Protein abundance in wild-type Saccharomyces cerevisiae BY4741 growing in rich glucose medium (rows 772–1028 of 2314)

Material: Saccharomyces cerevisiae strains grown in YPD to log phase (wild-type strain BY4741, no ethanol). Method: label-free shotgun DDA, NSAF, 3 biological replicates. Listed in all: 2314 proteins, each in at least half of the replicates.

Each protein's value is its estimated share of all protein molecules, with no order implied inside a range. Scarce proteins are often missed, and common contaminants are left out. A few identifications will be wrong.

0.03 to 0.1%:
symbol,protein
ADE2,Phosphoribosylaminoimidazole carboxylase
CDC31,Cell division control protein 31
CIR1,Probable electron transfer flavoprotein subunit beta
ERG2,C-8 sterol isomerase ERG2
GSH2,Glutathione synthetase GSH2
PGA2,Processing of GAS1 and ALP protein 2
RFA3,Replication factor A protein 3
RPB3,DNA-directed RNA polymerase II subunit RPB3
RPO26,"DNA-directed RNA polymerases I, II, and III subunit RPABC2"
RVB1,RuvB-like protein 1
SDS22,Protein phosphatase 1 regulatory subunit SDS22
TPD3,Protein phosphatase PP2A regulatory subunit A
UBP6,Ubiquitin carboxyl-terminal hydrolase 6
VPH1,"V-type proton ATPase subunit a, vacuolar isoform"

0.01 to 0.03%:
gene,protein name
AAP1,Alanine/arginine aminopeptidase
ABP140,tRNA(Thr) (cytosine(32)-N(3))-methyltransferase
ADE4,Amidophosphoribosyltransferase
AIM2,Protein AIM2
AIM21,Altered inheritance of mitochondria protein 21
AIM29,Altered inheritance rate of mitochondria protein 29
AIM45,"Probable electron transfer flavoprotein subunit alpha, mitochondrial"
AIP1,Actin-interacting protein 1
ALB1,Ribosome biogenesis protein ALB1
ALD2,Aldehyde dehydrogenase [NAD(P)+] 1
ALD3,Aldehyde dehydrogenase [NAD(P)+] 2
ALD5,"Aldehyde dehydrogenase 5, mitochondrial"
ALO1,"D-arabinono-1,4-lactone oxidase"
APD1,Actin patches distal protein 1
APE1,Vacuolar aminopeptidase 1
ARC18,Actin-related protein 2/3 complex subunit 3
ARD1,N-terminal acetyltransferase A complex catalytic subunit ARD1
ARG7,"Arginine biosynthesis bifunctional protein ArgJ, mitochondrial"
ARP2,Actin-related protein 2
ASP1,L-asparaginase 1
ATP18,"ATP synthase subunit J, mitochondrial"
BCP1,Protein BCP1
BET1,Protein transport protein BET1
BUD20,Bud site selection protein 20
BUD21,U3 small nucleolar RNA-associated protein 16
BUG1,Binder of USO1 and GRH1 protein 1
CBC2,Nuclear cap-binding protein subunit 2
CCT5,T-complex protein 1 subunit epsilon
CDC10,Cell division control protein 10
CDC28,Cyclin-dependent kinase 1
CHC1,Clathrin heavy chain
CHO1,CDP-diacylglycerol--serine O-phosphatidyltransferase
CHS5,Chitin biosynthesis protein CHS5
CHZ1,Histone H2A.Z-specific chaperone CHZ1
CIC1,Proteasome-interacting protein CIC1
CKA2,Casein kinase II subunit alpha'
CMS1,Protein CMS1
CPA2,Carbamoyl phosphate synthase arginine-specific large chain
CPS1,Carboxypeptidase S
CWH41,Mannosyl-oligosaccharide glucosidase
DAD3,DASH complex subunit DAD3
DBP3,ATP-dependent RNA helicase DBP3
DCS2,Inactive diphosphatase DCS2
DDP1,Diphosphoinositol polyphosphate phosphohydrolase DDP1
DDR48,Stress protein DDR48
DEF1,RNA polymerase II degradation factor 1
DHH1,ATP-dependent RNA helicase DHH1
DJP1,DnaJ-like protein 1
DOG2,2-deoxyglucose-6-phosphate phosphatase 2
DPB4,DNA polymerase epsilon subunit D
DRS1,ATP-dependent RNA helicase DRS1
DTD1,D-aminoacyl-tRNA deacylase
ECM1,Shuttling pre-60S factor ECM1
ECM14,Inactive metallocarboxypeptidase ECM14
EFM5,Protein-lysine N-methyltransferase EFM5
EGO2,Protein EGO2
ELP2,Elongator complex protein 2
EMP24,Endosomal protein P24B
EMP47,Protein EMP47
END3,Actin cytoskeleton-regulatory complex protein END3
ENT3,Epsin-3
ERG12,Mevalonate kinase
ERG27,3-keto-steroid reductase ERG27
ERG28,Ergosterol biosynthetic protein 28
ERG9,Squalene synthase ERG9
ERP1,Protein ERP1
ESF1,Pre-rRNA-processing protein ESF1
ETR1,"Enoyl-[acyl-carrier-protein] reductase, mitochondrial"
FAP7,Adenylate kinase isoenzyme 6 homolog FAP7
FPR2,Peptidyl-prolyl cis-trans isomerase FPR2
GCN20,Protein GCN20
GDH3,NADP-specific glutamate dehydrogenase 2
GET2,Golgi to ER traffic protein 2
GFA1,Glutamine--fructose-6-phosphate aminotransferase [isomerizing]
GGA2,ADP-ribosylation factor-binding protein GGA2
GIM5,Prefoldin subunit 5
GPD2,"Glycerol-3-phosphate dehydrogenase [NAD(+)] 2, mitochondrial"
GSF2,Glucose-signaling factor 2
HAS1,ATP-dependent RNA helicase HAS1
HEF3,Elongation factor 3B
HEM12,Uroporphyrinogen decarboxylase
HEM3,Porphobilinogen deaminase
HGH1,Protein HGH1
HMT1,Protein arginine N-methyltransferase 1
HOG1,Mitogen-activated protein kinase HOG1
HOM3,Aspartokinase
HRP1,Nuclear polyadenylated RNA-binding protein 4
HSP78,"Heat shock protein 78, mitochondrial"
HTA2,Histone H2A.2
HTL1,High temperature lethal protein 1
HXT3,Low-affinity glucose transporter HXT3
IGD1,Inhibitor of glycogen debranching 1
IGO1,mRNA stability protein IGO1
ILV2,"Acetolactate synthase catalytic subunit, mitochondrial"
ISD11,Protein ISD11
KRE2,Glycolipid 2-alpha-mannosyltransferase
KRE33,RNA cytidine acetyltransferase
KRI1,Protein KRI1
KRR1,KRR1 small subunit processome component
KTR1,"Alpha-1,2 mannosyltransferase KTR1"
LAP2,Leucine aminopeptidase 2
LEU9,"2-isopropylmalate synthase 2, mitochondrial"
LSC2,"Succinate--CoA ligase [ADP-forming] subunit beta, mitochondrial"
LSM12,Protein LSM12
LSM7,LSM complex subunit LSM7
LSO2,Protein LSO2
LYS2,L-2-aminoadipate reductase
MAE1,"NAD-dependent malic enzyme, mitochondrial"
MAM33,Mitochondrial acidic protein MAM33
MAP2,Methionine aminopeptidase 2
MCK1,Protein kinase MCK1
MDH3,"Malate dehydrogenase, peroxisomal"
MDM35,Mitochondrial distribution and morphology protein 35
MET5,Sulfite reductase [NADPH] subunit beta
MEU1,S-methyl-5'-thioadenosine phosphorylase
MGM101,Mitochondrial genome maintenance protein MGM101
MIC60,MICOS complex subunit MIC60
MIS1,"C-1-tetrahydrofolate synthase, mitochondrial"
MIX14,Mitochondrial intermembrane space cysteine motif-containing protein MIX14
MTR4,ATP-dependent RNA helicase DOB1
NCB2,Negative cofactor 2 complex subunit beta
NHP2,H/ACA ribonucleoprotein complex subunit NHP2
NIT3,Omega-amidase NIT3
NNR1,NAD(P)H-hydrate epimerase
NOG2,Nucleolar GTP-binding protein 2
NOP13,Nucleolar protein 13
NOP15,Ribosome biogenesis protein 15
NOP2,25S rRNA (cytosine(2870)-C(5))-methyltransferase
NSA2,Ribosome biogenesis protein NSA2
NTF2,Nuclear transport factor 2
NUP2,Nucleoporin NUP2
OLE1,Acyl-CoA desaturase 1
PAC10,Prefoldin subunit 3
PAN1,Actin cytoskeleton-regulatory complex protein PAN1
PEX25,Peroxisomal membrane protein PEX25
PHO12,Acid phosphatase PHO12
PHO3,Constitutive acid phosphatase
PHO8,Repressible alkaline phosphatase
PIN3,[PSI+] inducibility protein 3
PNO1,Pre-rRNA-processing protein PNO1
PNP1,Purine nucleoside phosphorylase
PPH22,Serine/threonine-protein phosphatase PP2A-2 catalytic subunit
PPX1,Polyphosphatase
PRE2,Proteasome subunit beta type-5
PRE4,Proteasome subunit beta type-7
PRE6,Proteasome subunit alpha type-4
PRP43,Pre-mRNA-splicing factor ATP-dependent RNA helicase PRP43
PRS1,Ribose-phosphate pyrophosphokinase 1
PUS1,tRNA pseudouridine synthase 1
QCR7,"Cytochrome b-c1 complex subunit 7, mitochondrial"
RAS1,Ras-like protein 1
RCK2,Serine/threonine-protein kinase RCK2
REX2,"Oligoribonuclease, mitochondrial"
RHO3,GTP-binding protein RHO3
RHO5,GTP-binding protein RHO5
RIB5,Riboflavin synthase
RLP7,Ribosome biogenesis protein RLP7
RNR1,Ribonucleoside-diphosphate reductase large chain 1
RPA12,DNA-directed RNA polymerase I subunit RPA12
RPA14,DNA-directed RNA polymerase I subunit RPA14
RPA190,DNA-directed RNA polymerase I subunit RPA190
RPB4,DNA-directed RNA polymerase II subunit RPB4
RPC10,"DNA-directed RNA polymerases I, II, and III subunit RPABC4"
RPC11,DNA-directed RNA polymerase III subunit RPC10
RPL42B,Large ribosomal subunit protein eL42B
RPN11,Ubiquitin carboxyl-terminal hydrolase RPN11
RPN2,26S proteasome regulatory subunit RPN2
RPN5,26S proteasome regulatory subunit RPN5
RPT4,26S proteasome subunit RPT4
RPT6,26S proteasome regulatory subunit 8 homolog
RRB1,Ribosome assembly protein RRB1
RRP1,Ribosomal RNA-processing protein 1
RRP15,Ribosomal RNA-processing protein 15
RRP42,Exosome complex component RRP42
RRP45,Exosome complex component RRP45
RRP8,25S rRNA (adenine(645)-N(1))-methyltransferase
RSC8,Chromatin structure-remodeling complex protein RSC8
RTT102,Regulator of Ty1 transposition protein 102
SAS10,Something about silencing protein 10
SCD6,Protein SCD6
SCW4,Probable family 17 glucosidase SCW4
SDH8,"Succinate dehydrogenase assembly factor 4, mitochondrial"
SEC24,Protein transport protein SEC24
SEC26,Coatomer subunit beta
SEC65,Signal recognition particle subunit SEC65
SHE10,Outer spore wall assembly protein SHE10
SLO1,SCOCO-like protein 1
SMD2,Small nuclear ribonucleoprotein Sm D2
SMD3,Small nuclear ribonucleoprotein Sm D3
SML1,Ribonucleotide reductase inhibitor protein SML1
SNC1,Synaptobrevin homolog 1
SNC2,Synaptobrevin homolog 2
SPC19,DASH complex subunit SPC19
SPF1,Endoplasmic reticulum transmembrane helix translocase
SRM1,Guanine nucleotide exchange factor SRM1
SRP1,Importin subunit alpha
SSS1,Protein transport protein SSS1
SUP35,Eukaryotic peptide chain release factor GTP-binding subunit
SVF1,Ceramide-binding protein SVF1
TAF14,Transcription initiation factor TFIID subunit 14
TDA3,Putative oxidoreductase TDA3
TIF4632,Eukaryotic initiation factor 4F subunit p130
TIM11,"ATP synthase subunit e, mitochondrial"
TIM23,Mitochondrial import inner membrane translocase subunit TIM23
TIM44,Mitochondrial import inner membrane translocase subunit TIM44
TIM9,Mitochondrial import inner membrane translocase subunit TIM9
TLG1,t-SNARE affecting a late Golgi compartment protein 1
TOA2,Transcription initiation factor IIA subunit 2
TOM40,Mitochondrial import receptor subunit TOM40
TOM6,Mitochondrial import receptor subunit TOM6
TRP3,Multifunctional tryptophan biosynthesis protein
TRR2,"Thioredoxin reductase 2, mitochondrial"
TSR4,20S rRNA accumulation protein 4
TUB1,Tubulin alpha-1 chain
TUB2,Tubulin beta chain
TUB3,Tubulin alpha-3 chain
TY1B-GR1,Transposon Ty1-GR1 Gag-Pol polyprotein
UBC7,Ubiquitin-conjugating enzyme E2 7
UGA1,4-aminobutyrate aminotransferase
URA10,Orotate phosphoribosyltransferase 2
UTP14,U3 small nucleolar RNA-associated protein 14
UTR4,Enolase-phosphatase E1
VMA8,V-type proton ATPase subunit D
VTI1,t-SNARE VTI1
WWM1,WW domain-containing protein WWM1
YBR056W,Uncharacterized glycosyl hydrolase YBR056W
YCK1,Casein kinase I homolog 1
YCR016W,Uncharacterized protein YCR016W
YDR391C,Uncharacterized protein YDR391C
YFR006W,Uncharacterized peptidase YFR006W
YGL082W,Uncharacterized protein YGL082W
YGP1,Protein YGP1
YIP3,Prenylated Rab acceptor 1
YIR035C,Uncharacterized oxidoreductase YIR035C
YJL068C,S-formylglutathione hydrolase
YLR287C,Uncharacterized protein YLR287C
YML079W,Uncharacterized protein YML079W
YMR178W,Uncharacterized protein YMR178W
YMR295C,Uncharacterized protein YMR295C
YMR315W,Uncharacterized protein YMR315W
YOP1,Protein YOP1
YOR131C,Uncharacterized hydrolase YOR131C
YRB2,Ran-specific GTPase-activating protein 2